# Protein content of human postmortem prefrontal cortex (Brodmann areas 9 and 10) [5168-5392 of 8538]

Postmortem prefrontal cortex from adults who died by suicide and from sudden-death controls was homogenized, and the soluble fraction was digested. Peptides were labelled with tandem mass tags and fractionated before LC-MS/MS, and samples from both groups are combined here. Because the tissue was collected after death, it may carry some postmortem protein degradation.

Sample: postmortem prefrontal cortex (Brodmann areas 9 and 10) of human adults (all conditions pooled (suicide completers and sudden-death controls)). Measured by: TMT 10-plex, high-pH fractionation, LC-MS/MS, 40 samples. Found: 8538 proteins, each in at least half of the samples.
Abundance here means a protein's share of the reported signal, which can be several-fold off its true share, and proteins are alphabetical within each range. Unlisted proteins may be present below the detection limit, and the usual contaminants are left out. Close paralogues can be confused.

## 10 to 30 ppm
ABCB4 (Phosphatidylcholine translocator ABCB4); ABHD17C (Alpha/beta hydrolase domain-containing protein 17C); ADGRA1 (Adhesion G protein-coupled receptor A1); ADIRF (Adipogenesis regulatory factor); AFM (Afamin); AGPAT4 (1-acyl-sn-glycerol-3-phosphate acyltransferase delta); AKR1C2 (Aldo-keto reductase family 1 member C2); AMDHD2 (N-acetylglucosamine-6-phosphate deacetylase); ARHGEF25 (Rho guanine nucleotide exchange factor 25); ARL1 (ADP-ribosylation factor-like protein 1); ARNT2 (Aryl hydrocarbon receptor nuclear translocator 2).
AS3MT (Arsenite methyltransferase); ATG9A (Autophagy-related protein 9A); ATP7A (Copper-transporting ATPase 1); BBS9 (Protein PTHB1); BHMT (Betaine--homocysteine S-methyltransferase 1); C17orf75 (Protein Njmu-R1); C1orf21 (Uncharacterized protein C1orf21); C4BPA (C4b-binding protein alpha chain); CA10 (Carbonic anhydrase-related protein 10); CASTOR2 (Cytosolic arginine sensor for mTORC1 subunit 2); CCM2 (Cerebral cavernous malformations 2 protein).
CD2AP (CD2-associated protein); CD2BP2 (CD2 antigen cytoplasmic tail-binding protein 2); CHD8 (Chromodomain-helicase-DNA-binding protein 8); CHKB (Choline/ethanolamine kinase); CIAO1 (Probable cytosolic iron-sulfur protein assembly protein CIAO1); CISD3 (CDGSH iron-sulfur domain-containing protein 3, mitochondrial); CNOT10 (CCR4-NOT transcription complex subunit 10); COMMD2 (COMM domain-containing protein 2); COQ10B (Coenzyme Q-binding protein COQ10 homolog B, mitochondrial); COX11 (Cytochrome c oxidase assembly protein COX11, mitochondrial); CROT (Peroxisomal carnitine O-octanoyltransferase).
CSMD3 (CUB and sushi domain-containing protein 3); CTCF (Transcriptional repressor CTCF); CTDP1 (RNA polymerase II subunit A C-terminal domain phosphatase); CTIF (CBP80/20-dependent translation initiation factor); CTSA (Carboxypeptidase); CUEDC2 (CUE domain-containing protein 2); DDX20 (Probable ATP-dependent RNA helicase DDX20); DNAAF9 (Dynein axonemal assembly factor 9); DNAJC9 (DnaJ homolog subfamily C member 9); DNPH1 (5-hydroxymethyl-dUMP N-hydrolase); DOPEY1 (Protein dopey-1).
DPM3 (Dolichol-phosphate mannosyltransferase subunit 3); EEIG2 (EEIG family member 2); ELAPOR1 (Endosome/lysosome-associated apoptosis and autophagy regulator 1); ENDOG (Endonuclease G, mitochondrial); ENPP2 (Autotaxin); ENTPD6 (Ectonucleoside triphosphate diphosphohydrolase 6); EPB42 (Protein 4.2); EPHX4 (Epoxide hydrolase 4); EPS8L2 (Epidermal growth factor receptor kinase substrate 8-like protein 2); ERCC2 (General transcription and DNA repair factor IIH helicase subunit XPD); ERG28 (Ergosterol biosynthetic protein 28 homolog).
FAM184A (Protein FAM184A); FAM20B (Glycosaminoglycan xylosylkinase); FAU (40S ribosomal protein S30); FBXL17 (F-box/LRR-repeat protein 17); FBXO7 (F-box only protein 7); FDFT1 (Squalene synthase); FGD1 (FYVE, RhoGEF and PH domain-containing protein 1); FIP1L1 (Pre-mRNA 3'-end-processing factor FIP1); FPGT (Fucose-1-phosphate guanylyltransferase); GLRB (Glycine receptor subunit beta); GNG11 (Guanine nucleotide-binding protein G(I)/G(S)/G(O) subunit gamma-11).
GOLGA1 (Golgin subfamily A member 1); GPR107 (Protein GPR107); GRIP2 (Glutamate receptor-interacting protein 2); GRWD1 (Glutamate-rich WD repeat-containing protein 1); GSTT1 (Glutathione S-transferase theta-1); GTF2A2 (Transcription initiation factor IIA subunit 2); GTPBP6 (Putative GTP-binding protein 6); H0YIV9 (Glutamyl-tRNA(Gln) amidotransferase subunit C, mitochondrial); H6PD (GDH/6PGL endoplasmic bifunctional protein); HDDC3 (Guanosine-3',5'-bis(diphosphate) 3'-pyrophosphohydrolase MESH1); HEXIM1 (Protein HEXIM1).
HHATL (Protein-cysteine N-palmitoyltransferase HHAT-like protein); HLTF (Helicase-like transcription factor); HSCB (Iron-sulfur cluster co-chaperone protein HscB); HSPA14 (Heat shock 70 kDa protein 14); HTD2 (Hydroxyacyl-thioester dehydratase type 2, mitochondrial); IFIT2 (Interferon-induced protein with tetratricopeptide repeats 2); IFT81 (Intraflagellar transport protein 81 homolog); IGKV2-30 (Immunoglobulin kappa variable 2-30); INTS3 (Integrator complex subunit 3); IRAK1 (Interleukin-1 receptor-associated kinase 1); IRF2BPL (Probable E3 ubiquitin-protein ligase IRF2BPL).
ISG15 (Ubiquitin-like protein ISG15); ITIH4 (ITIH4 protein); KBTBD6 (Kelch repeat and BTB domain-containing protein 6); KCNC2 (Voltage-gated potassium channel KCNC2); KPNA5 (Importin subunit alpha-6); LIFR (Leukemia inhibitory factor receptor); LINGO2 (Leucine-rich repeat and immunoglobulin-like domain-containing nogo receptor-interacting protein 2); LPIN2 (Phosphatidate phosphatase LPIN2); LRRTM1 (Leucine-rich repeat transmembrane neuronal protein 1); MACROD2 (ADP-ribose glycohydrolase MACROD2); MAN2B2 (Epididymis-specific alpha-mannosidase).
MAP4K5 (Mitogen-activated protein kinase kinase kinase kinase 5); MAPK4 (Mitogen-activated protein kinase 4); MAST4 (Microtubule-associated serine/threonine-protein kinase 4); MBNL1 (Muscleblind-like protein 1); METTL17 (Ribosome assembly protein METTL17, mitochondrial); METTL9 (Protein-L-histidine N-pros-methyltransferase); MGST1 (Microsomal glutathione S-transferase 1); MINDY1 (Ubiquitin carboxyl-terminal hydrolase MINDY-1); MINDY3 (Ubiquitin carboxyl-terminal hydrolase MINDY-3); MKRN1 (E3 ubiquitin-protein ligase makorin-1); MPC2 (Mitochondrial pyruvate carrier 2).
MRPL13 (Large ribosomal subunit protein uL13m); MRPL20 (Large ribosomal subunit protein bL20m); MRPL52 (Large ribosomal subunit protein mL52); MYL9 (Myosin regulatory light polypeptide 9); NAV3 (Neuron navigator 3); NCKAP1L (Nck-associated protein 1-like); NHSL3 (NHS-like protein 3); NIPBL (Nipped-B-like protein); NOA1 (Nitric oxide-associated protein 1); NPDC1 (Neural proliferation differentiation and control protein 1); NPM2 (Nucleoplasmin-2).
NUDT16L1 (Tudor-interacting repair regulator protein); NUFIP2 (FMR1-interacting protein NUFIP2); OGN (Mimecan); OLFML3 (Olfactomedin-like protein 3); OSBPL7 (Oxysterol-binding protein-related protein 7); OXNAD1 (Oxidoreductase NAD-binding domain-containing protein 1); PCDHGB2 (Protocadherin gamma-B2); PDLIM4 (PDZ and LIM domain protein 4); PECR (Peroxisomal trans-2-enoyl-CoA reductase); PELP1 (Proline-, glutamic acid- and leucine-rich protein 1); PGAP4 (GPI-N-acetylgalactosamine transferase PGAP4).
PHACTR2 (Phosphatase and actin regulator 2); PHLDA3 (Pleckstrin homology-like domain family A member 3); PIANP (PILR alpha-associated neural protein); PIP4P1 (Type 1 phosphatidylinositol 4,5-bisphosphate 4-phosphatase); PLG (Plasminogen); PLSCR3 (Phospholipid scramblase 3); PMM2 (Phosphomannomutase 2); POFUT2 (GDP-fucose protein O-fucosyltransferase 2); POMK (Protein O-mannose kinase); POTEI (POTE ankyrin domain family member I); PPP1CC (Serine/threonine-protein phosphatase PP1-gamma catalytic subunit).
PPP2R2B (Serine/threonine-protein phosphatase 2A 55 kDa regulatory subunit B beta isoform); PPP4R1 (Serine/threonine-protein phosphatase 4 regulatory subunit 1); PRRC1 (Protein PRRC1); PTDSS1 (Phosphatidylserine synthase 1); PTPN13 (Tyrosine-protein phosphatase non-receptor type 13); PTPN4 (Tyrosine-protein phosphatase non-receptor type 4); PTPRM (Receptor-type tyrosine-protein phosphatase mu); PWP1 (Periodic tryptophan protein 1 homolog); RBMS1 (RNA-binding motif, single-stranded-interacting protein 1); RBX1 (E3 ubiquitin-protein ligase RBX1); RCAN1 (Calcipressin-1).
RELN (Reelin); REM2 (GTP-binding protein REM 2); RIGI (Antiviral innate immune response receptor RIG-I); RNASEL (2-5A-dependent ribonuclease); RNF41 (E3 ubiquitin-protein ligase NRDP1); RPS6KB1 (Ribosomal protein S6 kinase beta-1); RRP9 (U3 small nucleolar RNA-interacting protein 2); RSPRY1 (RING finger and SPRY domain-containing protein 1); SAT2 (Thialysine N-epsilon-acetyltransferase); SCAF1 (Splicing factor, arginine/serine-rich 19); SCN3B (Sodium channel regulatory subunit beta-3).
SEPHS2 (Selenide, water dikinase 2); SEPT4 (Septin-4); SERGEF (Secretion-regulating guanine nucleotide exchange factor); SERPIND1 (Heparin cofactor 2); SF3B5 (Splicing factor 3B subunit 5); SFXN4 (Sideroflexin-4); SHPK (Sedoheptulokinase); SIPA1L3 (Signal-induced proliferation-associated 1-like protein 3); SLC22A17 (Solute carrier family 22 member 17); SLC25A26 (Mitochondrial S-adenosylmethionine carrier protein); SLC6A12 (Sodium- and chloride-dependent betaine transporter).
SLITRK2 (SLIT and NTRK-like protein 2); SMAD2 (Mothers against decapentaplegic homolog 2); SMAD5 (Mothers against decapentaplegic homolog 5); SMARCA4 (SWI/SNF-related matrix-associated actin-dependent regulator of chromatin subfamily A member 4); SMARCB1 (SWI/SNF-related matrix-associated actin-dependent regulator of chromatin subfamily B member 1); SNRNP40 (U5 small nuclear ribonucleoprotein 40 kDa protein); SNRPE (Small nuclear ribonucleoprotein E); SNX14 (Sorting nexin-14); SPCS1 (Signal peptidase complex subunit 1); SPG11 (Spatacsin); SPIN1 (Spindlin-1).
SREBF2 (Sterol regulatory element-binding protein 2); SRPK1 (SRSF protein kinase 1); STK11IP (Serine/threonine-protein kinase 11-interacting protein); STX2 (Syntaxin-2); SYBU (Syntabulin); SYVN1 (E3 ubiquitin-protein ligase synoviolin); SZT2 (KICSTOR complex protein SZT2); TAMALIN (Protein TAMALIN); TAX1BP3 (Tax1-binding protein 3); TELO2 (Telomere length regulation protein TEL2 homolog); THOC1 (THO complex subunit 1).
THOC2 (THO complex subunit 2); THUMPD3 (tRNA (guanine(6)-N(2))-methyltransferase THUMP3); TIMM23 (Mitochondrial import inner membrane translocase subunit Tim23); TIMP2 (Metalloproteinase inhibitor 2); TMEM126B (Complex I assembly factor TMEM126B, mitochondrial); TMEM41B (Transmembrane protein 41B); TMEM63C (Osmosensitive cation channel TMEM63C); TMUB1 (Transmembrane and ubiquitin-like domain-containing protein 1); TNFAIP8L3 (Tumor necrosis factor alpha-induced protein 8-like protein 3); TOP3B (DNA topoisomerase 3-beta-1); TPBG (Trophoblast glycoprotein).
TSC22D2 (TSC22 domain family protein 2); TSPAN8 (Tetraspanin-8); TSPYL1 (Testis-specific Y-encoded-like protein 1); TUBGCP6 (Gamma-tubulin complex component 6); TXNL4A (Thioredoxin-like protein 4A); TYW5 (tRNA wybutosine-synthesizing protein 5); UBE2E2 (Ubiquitin-conjugating enzyme E2 E2); UBE2F (NEDD8-conjugating enzyme UBE2F); UBE2J1 (Ubiquitin-conjugating enzyme E2 J1); UBQLN4 (Ubiquilin-4); VASP (Vasodilator-stimulated phosphoprotein).
VEZT (Vezatin); WNK3 (Serine/threonine-protein kinase WNK3); XPNPEP3 (Xaa-Pro aminopeptidase 3); YIF1B (Protein YIF1B); ZNF326 (DBIRD complex subunit ZNF326).